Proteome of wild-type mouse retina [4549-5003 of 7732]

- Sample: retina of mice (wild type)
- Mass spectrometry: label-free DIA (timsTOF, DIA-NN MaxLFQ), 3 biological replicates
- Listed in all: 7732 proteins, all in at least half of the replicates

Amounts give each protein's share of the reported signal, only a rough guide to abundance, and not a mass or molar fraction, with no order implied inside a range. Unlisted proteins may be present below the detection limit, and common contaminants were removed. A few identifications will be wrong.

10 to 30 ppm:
Aaas; Aacs; Abcb8; Abcf3; Abhd11; Abr; Acot8; Acot9; Adgrb1; Adgrb3; Adgrl2; Adi1; Aff4; Afg1l; Akain1; Akap10; Akr1b7; Akt1; Akt3; Alg1; Alg14; Amigo1; Amt.
Anapc2; Ankrd13a; Ankrd40; Antxr1; Anxa11; Aqr; Arb2a; Arfgef3; Arhgap26; Arhgef1; Arhgef17; Arid2; Arid4b; Arl13b; Aspscr1; Astn1; Atad2; Atf2; Atg9a; Atl3; Atp13a1; B9d2; Bag4.
Bcar1; Bcat2; Bhlhe22; Bloc1s1; Bloc1s4; Bod1; Borcs7; Braf; Brf1; Brox; Ca5b; Cacna1f; Cacna1h; Camk2a; Cand2; Capn1; Carmil2; Casp6; Casp9; Cbarp; Cc2d1b; Ccdc167; Ccdc43.
Ccdc90b; Ccnt1; Ccnyl1; Ccs; Cdadc1; Cdh8; Cdk18; Cdyl; Celf1; Cep120; Cep350; Cers2; Cgn; Chchd4; Chchd5; Chd1l; Chd9; Cnnm3; Cntrob; COA4; Cog3; Cog6; Col4a1.
Colgalt1; Commd6; Coq8a; Coq8b; Cox15; Cox7a1; Crbn; Crtac1; Csnk1d; Ctdspl2; Ctr9; Cwf19l2; Cxxc5; Cyfip1; Cyth2; D3Ertd751e; Dab1; Dap3; Dcun1d3; Dcxr; Ddhd1; Ddx41; Ddx47.
Dgkh; Dgkz; Dglucy; Dhfr; Dhrs13; Dmac2; Dmac2l; Dmwd; Dnajb14; Dph7; Dpy30; Drd1; Dus3l; Dusp28; Dync2i2; Eapp; Edem3; Eipr1; Eml5; Enpep; Enpp1; Entpd5; Erbin.
Ercc6; Exoc1; Exoc5; Exosc5; Faah; Fam120b; Fbn2; Fhip2a; Fkbp11; Flad1; Fn1; Foxj3; Foxk1; Frmd4a; Fsbp; Galnt17; Galnt2; Gamt; Gbp7; Gcn1; Gemin5; Gid8; Gla.
Glcci1; Glra1; Gne; Gopc; Gpc1; Gpc6; Gpcpd1; Gpr107; Gprasp2; Grik2; Grm7; Gse1; Gulo; Hdac11; Hdac4; Hebp2; Hexa; Hid1; Hlcs; Hmgcs2; Hnmt; Hsdl2; Hspa14.
Iah1; Ikbip; Ints10; Ipo11; Ipo4; Ipo9; Iqgap1; Isca1; Isoc2b; Kat7; Katnb1; Kcnc1; Kdelr1; Kdm2a; Khk; Kifap3; Kifc2; Kxd1; Larp6; Las1l; Lbr; Letm1; Llgl1.
Lmtk2; Lpp; Lrit2; Lrtm2; Lsp1; Lyplal1; Med14; Med4; Men1; Mepce; Mgmt; Mical3; Mid1; Mif4gd; Mitd1; Mnat1; Mocs2; Mocs3; Mphosph10; Mphosph6; Mrpl1; Mrpl17; Mrpl21.
Mrpl24; Mrpl27; Mrpl32; Mrpl47; Mrpl49; Mrpl53; Mrps15; Mrps21; Mrps35; Mrps9; Msl1; Mtss1; Mvb12b; Naaa; Nat14; Nav1; Ndc1; Ndufaf1; Nes; Nfib; Nid2; Nkiras2; Nlgn4l.
Nln; Npc2; Nrm; Nrn1l; Nsrp1; Ntng1; Ntpcr; Nub1; Nudt16; Oxsm; Parl; Parn; Parva; Patz1; Pbxip1; Pde1c; Pdk3; Pelo; Phf6; Phyhip; Phykpl; Pja2; Pkia.
Pkn1; Pkp2; Pla2r1; Pnkd; Pnpla8; Podxl2; Pofut2; Polr1c; Pop7; Ppil2; Ppil3; Ppm1l; Ppox; Ppp1r17; Ppp2r5b; Ppp6r1; Prkci; Prrc2b; Psmg1; Ptprg; Q8K207 (Uncharacterized protein C1orf21 homolog); Q8WUR0 (Protein C19orf12 homolog); Rab27a.
Rab2b; Rab30; Ralgapa1; Ralgapb; Ralyl; Rasa3; Rasgrf2; Raver1; Rbm18; Rbpj; Rcan3; Rdh13; Reep1; Reps2; Rexo4; Rfc5; Rftn2; Rhog; Rimbp2; Rimkla; Rnf11; Rnf157; rp9.
Rpgr; Rpp25; Rps6ka1; Rsrp1; Rtn4rl1; Rundc3a; Rusf1; Ryr2; S100a16; S1pr1; Scnm1; Scyl1; Sdc4; Sdcbp; Sdhaf2; Sdk1; Sec14l1; Secisbp2l; Selenoo; Sgpl1; Sgpp1; Sh3bp5l; Shisa8.
Sike1; Slc23a2; Slc38a10; Slc39a10; Slc4a5; Slc6a20b/Slc6a20a; Slc6a7; Slc7a8; Slc8a2; Slc9a6; Smarcc1; Smg7; Smpd2; Smyd3; Smyd5; Snx9; Spcs3; Specc1; Spice1; Spin1; Spryd4; Srpra; Srr.
Ssbp3; Steap3; Stk35; Stk38l; Stn1; Suds3; Supt4h1a/Supt4h1b; Surf2; Susd2; Sv2c; Syt3; Taf11; Tbc1d5; Tbce; Tbcel; Tbrg4; Tcf4; Tctn1; Tent4b; Tet3; Tfap2a; Tfcp2; Tfe3.
Thap11; Tm9sf1; Tmcc1; Tmem168; Tmem192; Tmem215; Tmem242; Tmem245; Tmem94; Tmf1; Tmtc3; Tnfaip8; Tox; Tprg1l; Trappc11; Trim32; Trim44; Triobp; Trip6; Trmt2a; Trmt6; Trpm1; Trpv2.
Tsen34; Tspan9; Ttc38; Ubac1; Ube3c; Ube4a; Ubr7; Ubtd1; Ufsp2; Unk; Uri1; Uros; Usp15; Usp46; Usp8; Vamp4; Vasn; Vps11; Vps33a; Vps35l; Wdr11; Wdr18; Wdr20.
Wdr33; Wdr4; Wdr43; Wdr45b; Wdr89; Wipf2; Xiap; Yars2; Yipf3; Yme1l1; Zc3h3; Zc3h6; Zdhhc17; Zdhhc2; Zmpste24; Znf593; Znf771; Zzz3.